## DCK – Deoxycytidine kinase, Gallus gallus

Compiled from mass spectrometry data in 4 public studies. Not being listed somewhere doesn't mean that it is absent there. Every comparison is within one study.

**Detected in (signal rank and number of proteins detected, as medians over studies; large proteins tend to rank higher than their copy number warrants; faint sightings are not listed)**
DT40 cells — no. 2400 of 6100 (1 study)
midbrain — no. 2900 of 5800 (1 study)
chondrogenic micromass culture — no. 3200 of 5900 (1 study)
bursa of Fabricius (Gallus gallus with Reticuloendotheliosis virus) — no. 3100 of 5600 (1 study)